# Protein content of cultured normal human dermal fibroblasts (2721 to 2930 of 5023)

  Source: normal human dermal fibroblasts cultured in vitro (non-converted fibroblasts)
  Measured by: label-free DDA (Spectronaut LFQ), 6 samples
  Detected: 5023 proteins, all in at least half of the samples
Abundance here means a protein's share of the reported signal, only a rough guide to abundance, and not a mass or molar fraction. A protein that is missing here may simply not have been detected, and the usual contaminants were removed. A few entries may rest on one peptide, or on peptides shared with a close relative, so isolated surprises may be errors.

| Rank | Symbol | Protein name | Share (ppm) |
| --- | --- | --- | --- |
| 2721 | TMEM47 | Transmembrane protein 47 | 39 |
| 2722 | ARFGAP2 | ADP-ribosylation factor GTPase-activating protein 2 | 39 |
| 2723 | LZTFL1 | Leucine zipper transcription factor-like protein 1 | 39 |
| 2724 | VAMP3 | Vesicle-associated membrane protein 3 | 39 |
| 2725 | PGM5 | Phosphoglucomutase-like protein 5 | 39 |
| 2726 | COMP | Cartilage oligomeric matrix protein | 39 |
| 2727 | APBB1IP | Amyloid beta A4 precursor protein-binding family B member 1-interacting protein | 39 |
| 2728 | AMDHD2 | N-acetylglucosamine-6-phosphate deacetylase | 39 |
| 2729 | LARP6 | La-related protein 6 | 39 |
| 2730 | BRIX1 | Ribosome biogenesis protein BRX1 homolog | 39 |
| 2731 | OCC1 | Overexpressed in colon carcinoma 1 protein | 39 |
| 2732 | PLAA | Phospholipase A-2-activating protein | 38 |
| 2733 | NUDCD2 | NudC domain-containing protein 2 | 38 |
| 2734 | MAGI1 | Membrane-associated guanylate kinase, WW and PDZ domain-containing protein 1 | 38 |
| 2735 | NDUFS6 | NADH dehydrogenase [ubiquinone] iron-sulfur protein 6, mitochondrial | 38 |
| 2736 | ABR | Active breakpoint cluster region-related protein | 38 |
| 2737 | ECM1 | Extracellular matrix protein 1 | 38 |
| 2738 | FTSJ3 | pre-rRNA 2'-O-ribose RNA methyltransferase FTSJ3 | 38 |
| 2739 | EML4 | Echinoderm microtubule-associated protein-like 4 | 38 |
| 2740 | IFNGR1 | Interferon gamma receptor 1 | 38 |
| 2741 | FBLIM1 | Filamin-binding LIM protein 1 | 38 |
| 2742 | MRPL39 | Large ribosomal subunit protein mL39 | 38 |
| 2743 | TYMP | Thymidine phosphorylase | 38 |
| 2744 | CEP170 | Centrosomal protein of 170 kDa | 38 |
| 2745 | ACOT8 | Acyl-coenzyme A thioesterase 8 | 38 |
| 2746 | PALM | Paralemmin-1 | 38 |
| 2747 | SPTLC1 | Serine palmitoyltransferase 1 | 38 |
| 2748 | WDR81 | WD repeat-containing protein 81 | 38 |
| 2749 | TBC1D17 | TBC1 domain family member 17 | 38 |
| 2750 | CLPB | Mitochondrial disaggregase | 38 |
| 2751 | COL2A1 | Collagen alpha-1(II) chain | 38 |
| 2752 | PPIL4 | Peptidyl-prolyl cis-trans isomerase-like 4 | 38 |
| 2753 | IGFBP4 | Insulin-like growth factor-binding protein 4 | 38 |
| 2754 | SDF2L1 | Stromal cell-derived factor 2-like protein 1 | 38 |
| 2755 | RABGGTA | Geranylgeranyl transferase type-2 subunit alpha | 38 |
| 2756 | MTCH1 | Mitochondrial carrier homolog 1 | 38 |
| 2757 | PSPH | Phosphoserine phosphatase | 38 |
| 2758 | TIMM29 | Mitochondrial import inner membrane translocase subunit Tim29 | 38 |
| 2759 | ITGA7 | Integrin alpha-7 | 38 |
| 2760 | UBL5 | Ubiquitin-like protein 5 | 38 |
| 2761 | ACP2 | Lysosomal acid phosphatase | 38 |
| 2762 | NDUFS7 | NADH dehydrogenase [ubiquinone] iron-sulfur protein 7, mitochondrial | 38 |
| 2763 | PSMF1 | Proteasome inhibitor PI31 subunit | 38 |
| 2764 | CPSF3 | Cleavage and polyadenylation specificity factor subunit 3 | 37 |
| 2765 | TRIP11 | Thyroid receptor-interacting protein 11 | 37 |
| 2766 | PPM1G | Protein phosphatase 1G | 37 |
| 2767 | AMPH | Amphiphysin | 37 |
| 2768 | AK6 | Adenylate kinase isoenzyme 6 | 37 |
| 2769 | FCHO2 | F-BAR domain only protein 2 | 37 |
| 2770 | CUL5 | Cullin-5 | 37 |
| 2771 | UBA3 | NEDD8-activating enzyme E1 catalytic subunit | 37 |
| 2772 | CEP44 | Centrosomal protein of 44 kDa | 37 |
| 2773 | CLASP2 | CLIP-associating protein 2 | 37 |
| 2774 | HSPA13 | Heat shock 70 kDa protein 13 | 37 |
| 2775 | ARL2 | ADP-ribosylation factor-like protein 2 | 37 |
| 2776 | CDK1 | Cyclin-dependent kinase 1 | 37 |
| 2777 | MRPS23 | Small ribosomal subunit protein mS23 | 37 |
| 2778 | ADPRS | ADP-ribosylhydrolase ARH3 | 37 |
| 2779 | POLR2C | DNA-directed RNA polymerase II subunit RPB3 | 37 |
| 2780 | ECPAS | Proteasome adapter and scaffold protein ECM29 | 37 |
| 2781 | ALG1 | Chitobiosyldiphosphodolichol beta-mannosyltransferase | 37 |
| 2782 | HLA-DRB1 | HLA class II histocompatibility antigen, DRB1 beta chain | 37 |
| 2783 | GOLM2 | Protein GOLM2 | 37 |
| 2784 | PRRX1 | Paired mesoderm homeobox protein 1 | 37 |
| 2785 | RPA2 | Replication protein A 32 kDa subunit | 37 |
| 2786 | SNW1 | SNW domain-containing protein 1 | 37 |
| 2787 | VSIR | V-type immunoglobulin domain-containing suppressor of T-cell activation | 37 |
| 2788 | U2SURP | U2 snRNP-associated SURP motif-containing protein | 37 |
| 2789 | STK10 | Serine/threonine-protein kinase 10 | 36 |
| 2790 | SLC16A2 | Monocarboxylate transporter 8 | 36 |
| 2791 | GTPBP4 | GTP-binding protein 4 | 36 |
| 2792 | ATXN10 | Ataxin-10 | 36 |
| 2793 | WDR12 | Ribosome biogenesis protein WDR12 | 36 |
| 2794 | PMM1 | Phosphomannomutase 1 | 36 |
| 2795 | MAD1L1 | Mitotic spindle assembly checkpoint protein MAD1 | 36 |
| 2796 | IFIT2 | Interferon-induced protein with tetratricopeptide repeats 2 | 36 |
| 2797 | COMMD1 | COMM domain-containing protein 1 | 36 |
| 2798 | REPS1 | RalBP1-associated Eps domain-containing protein 1 | 36 |
| 2799 | NDUFA12 | NADH dehydrogenase [ubiquinone] 1 alpha subcomplex subunit 12 | 36 |
| 2800 | DPM3 | Dolichol-phosphate mannosyltransferase subunit 3 | 36 |
| 2801 | OSGEP | tRNA N6-adenosine threonylcarbamoyltransferase | 36 |
| 2802 | TRAPPC11 | Trafficking protein particle complex subunit 11 | 36 |
| 2803 | TBCEL | Tubulin-specific chaperone cofactor E-like protein | 36 |
| 2804 | NUP214 | Nuclear pore complex protein Nup214 | 36 |
| 2805 | NUDT3 | Diphosphoinositol polyphosphate phosphohydrolase 1 | 36 |
| 2806 | DENND10 | DENN domain-containing protein 10 | 36 |
| 2807 | DBR1 | Lariat debranching enzyme | 36 |
| 2808 | ZW10 | Centromere/kinetochore protein zw10 homolog | 36 |
| 2809 | MYCBP | c-Myc-binding protein | 36 |
| 2810 | IGF2BP3 | Insulin-like growth factor 2 mRNA-binding protein 3 | 36 |
| 2811 | DPY30 | Protein dpy-30 homolog | 36 |
| 2812 | NUP98 | Nuclear pore complex protein Nup98-Nup96 | 36 |
| 2813 | UBA7 | Ubiquitin-like modifier-activating enzyme 7 | 36 |
| 2814 | WDR11 | WD repeat-containing protein 11 | 36 |
| 2815 | NIF3L1 | NIF3-like protein 1 | 36 |
| 2816 | SLTM | SAFB-like transcription modulator | 36 |
| 2817 | SPECC1 | Sperm antigen with calponin homology and coiled-coil domains 1 | 36 |
| 2818 | Mgu | Uroporphyrinogen-III synthase | 36 |
| 2819 | NOTCH3 | Neurogenic locus notch homolog protein 3 | 36 |
| 2820 | EFR3A | Protein EFR3 homolog A | 36 |
| 2821 | MRPL46 | Large ribosomal subunit protein mL46 | 36 |
| 2822 | PELP1 | Proline-, glutamic acid- and leucine-rich protein 1 | 36 |
| 2823 | RIN2 | Ras and Rab interactor 2 | 36 |
| 2824 | ADAM10 | Disintegrin and metalloproteinase domain-containing protein 10 | 36 |
| 2825 | PHYH | Phytanoyl-CoA dioxygenase, peroxisomal | 35 |
| 2826 | GOLGA4 | Golgin A4 | 35 |
| 2827 | MIEN1 | Migration and invasion enhancer 1 | 35 |
| 2828 | BID | BH3-interacting domain death agonist | 35 |
| 2829 | FILIP1L | Filamin A-interacting protein 1-like | 35 |
| 2830 | SCAMP4 | Secretory carrier-associated membrane protein 4 | 35 |
| 2831 | TATDN1 | Deoxyribonuclease TATDN1 | 35 |
| 2832 | VPS35L | VPS35 endosomal protein-sorting factor-like | 35 |
| 2833 | GALNT1 | Polypeptide N-acetylgalactosaminyltransferase 1 | 35 |
| 2834 | TCOF1 | Treacle protein | 35 |
| 2835 | MTOR | Serine/threonine-protein kinase mTOR | 35 |
| 2836 | STAMBP | STAM-binding protein | 35 |
| 2837 | PPP3CB | Serine/threonine-protein phosphatase 2B catalytic subunit beta isoform | 35 |
| 2838 | VPS13C | Intermembrane lipid transfer protein VPS13C | 35 |
| 2839 | HDAC2 | Histone deacetylase 2 | 35 |
| 2840 | IFT27 | Intraflagellar transport protein 27 homolog | 35 |
| 2841 | RAD50 | DNA repair protein RAD50 | 35 |
| 2842 | SDC1 | Syndecan-1 | 35 |
| 2843 | EIF2B4 | Translation initiation factor eIF2B subunit delta | 35 |
| 2844 | TJP2 | Tight junction protein 2 | 35 |
| 2845 | KCNAB2 | Voltage-gated potassium channel subunit beta-2 | 35 |
| 2846 | HECTD1 | E3 ubiquitin-protein ligase HECTD1 | 35 |
| 2847 | HLA-DRA | HLA class II histocompatibility antigen, DR alpha chain | 35 |
| 2848 | DRG2 | Developmentally-regulated GTP-binding protein 2 | 35 |
| 2849 | LSM7 | U6 snRNA-associated Sm-like protein LSm7 | 35 |
| 2850 | VPS26B | Vacuolar protein sorting-associated protein 26B | 35 |
| 2851 | OLFML3 | Olfactomedin-like protein 3 | 35 |
| 2852 | MINDY3 | Ubiquitin carboxyl-terminal hydrolase MINDY-3 | 35 |
| 2853 | UBE2R2 | Ubiquitin-conjugating enzyme E2 R2 | 35 |
| 2854 | RAD23A | UV excision repair protein RAD23 homolog A | 35 |
| 2855 | LCMT1 | Leucine carboxyl methyltransferase 1 | 35 |
| 2856 | NCKIPSD | NCK-interacting protein with SH3 domain | 35 |
| 2857 | MCRIP1 | Mapk-regulated corepressor-interacting protein 1 | 35 |
| 2858 | TCP11L1 | T-complex protein 11-like protein 1 | 35 |
| 2859 | TBL1XR1 | TBL1X/Y related 1 | 35 |
| 2860 | MCM4 | DNA replication licensing factor MCM4 | 35 |
| 2861 | PES1 | Pescadillo homolog | 35 |
| 2862 | FKBP15 | FK506-binding protein 15 | 35 |
| 2863 | TMED1 | Transmembrane emp24 domain-containing protein 1 | 34 |
| 2864 | TRIM22 | E3 ubiquitin-protein ligase TRIM22 | 34 |
| 2865 | MSH2 | DNA mismatch repair protein Msh2 | 34 |
| 2866 | TCF25 | Ribosome quality control complex subunit TCF25 | 34 |
| 2867 | NDUFA2 | NADH dehydrogenase [ubiquinone] 1 alpha subcomplex subunit 2 | 34 |
| 2868 | SRSF11 | Serine/arginine-rich splicing factor 11 | 34 |
| 2869 | NAXE | NAD(P)H-hydrate epimerase | 34 |
| 2870 | BCAT2 | Branched-chain-amino-acid aminotransferase, mitochondrial | 34 |
| 2871 | MYL6B | Myosin light chain 6B | 34 |
| 2872 | DES | Desmin | 34 |
| 2873 | EML3 | Echinoderm microtubule-associated protein-like 3 | 34 |
| 2874 | SEPTIN5 | Septin | 34 |
| 2875 | GSDME | Gasdermin-E | 34 |
| 2876 | DHRS7B | Dehydrogenase/reductase SDR family member 7B | 34 |
| 2877 | TEP1 | Telomerase protein component 1 | 34 |
| 2878 | STX2 | Syntaxin-2 | 34 |
| 2879 | SEC24B | Protein transport protein Sec24B | 34 |
| 2880 | PKN1 | Serine/threonine-protein kinase N1 | 34 |
| 2881 | STK38 | Serine/threonine-protein kinase 38 | 34 |
| 2882 | NDRG3 | Protein NDRG3 | 34 |
| 2883 | ITSN1 | Intersectin-1 | 34 |
| 2884 | SLC7A1 | High affinity cationic amino acid transporter 1 | 34 |
| 2885 | TBC1D15 | TBC1 domain family member 15 | 34 |
| 2886 | TXN2 | Thioredoxin, mitochondrial | 34 |
| 2887 | ACSF2 | Medium-chain acyl-CoA ligase ACSF2, mitochondrial | 34 |
| 2888 | PTPN23 | Tyrosine-protein phosphatase non-receptor type 23 | 34 |
| 2889 | ELMOD2 | ELMO domain-containing protein 2 | 34 |
| 2890 | CDC5L | Cell division cycle 5-like protein | 34 |
| 2891 | CRELD2 | Protein disulfide isomerase CRELD2 | 34 |
| 2892 | CCAR1 | Cell division cycle and apoptosis regulator protein 1 | 34 |
| 2893 | ENDOG | Endonuclease G, mitochondrial | 34 |
| 2894 | EBNA1BP2 | Probable rRNA-processing protein EBP2 | 34 |
| 2895 | SASH1 | SAM and SH3 domain-containing protein 1 | 34 |
| 2896 | NCAPD2 | Condensin complex subunit 1 | 34 |
| 2897 | PTPN9 | Tyrosine-protein phosphatase non-receptor type 9 | 34 |
| 2898 | PTTG1IP | Pituitary tumor-transforming gene 1 protein-interacting protein | 34 |
| 2899 | STX3 | Syntaxin-3 | 34 |
| 2900 | PAXX | Protein PAXX | 33 |
| 2901 | ABI3BP | Target of Nesh-SH3 | 33 |
| 2902 | POLR1C | DNA-directed RNA polymerases I and III subunit RPAC1 | 33 |
| 2903 | SUPT6H | Transcription elongation factor SPT6 | 33 |
| 2904 | METAP1 | Methionine aminopeptidase 1 | 33 |
| 2905 | POLR2A | DNA-directed RNA polymerase II subunit RPB1 | 33 |
| 2906 | ANKFY1 | Rabankyrin-5 | 33 |
| 2907 | CORO2B | Coronin-2B | 33 |
| 2908 | NUMA1 | Nuclear mitotic apparatus protein 1 | 33 |
| 2909 | SLC27A4 | Long-chain fatty acid transport protein 4 | 33 |
| 2910 | IGSF8 | Immunoglobulin superfamily member 8 | 33 |
| 2911 | KHDRBS3 | KH domain-containing, RNA-binding, signal transduction-associated protein 3 | 33 |
| 2912 | GRK2 | Beta-adrenergic receptor kinase 1 | 33 |
| 2913 | SNX7 | Sorting nexin-7 | 33 |
| 2914 | GSTT2/GSTT2B | Glutathione S-transferase theta-2 | 33 |
| 2915 | TNPO3 | Transportin-3 | 33 |
| 2916 | ANGPTL2 | Angiopoietin-related protein 2 | 33 |
| 2917 | TMEM41B | Transmembrane protein 41B | 33 |
| 2918 | USP47 | Ubiquitin carboxyl-terminal hydrolase 47 | 33 |
| 2919 | FNTB | Protein farnesyltransferase subunit beta | 33 |
| 2920 | POLR2B | DNA-directed RNA polymerase II subunit RPB2 | 33 |
| 2921 | NISCH | Nischarin | 33 |
| 2922 | SPART | Spartin | 33 |
| 2923 | LRBA | Lipopolysaccharide-responsive and beige-like anchor protein | 33 |
| 2924 | CAMSAP2 | Calmodulin-regulated spectrin-associated protein 2 | 33 |
| 2925 | UMPS | Uridine 5'-monophosphate synthase | 33 |
| 2926 | CYB5R2 | NADH-cytochrome b5 reductase 2 | 33 |
| 2927 | PDE4DIP | Myomegalin | 33 |
| 2928 | SRPK2 | SRSF protein kinase 2 | 33 |
| 2929 | PGAM5 | Serine/threonine-protein phosphatase PGAM5, mitochondrial | 33 |
| 2930 | FHIP2A | FHF complex subunit HOOK interacting protein 2A | 33 |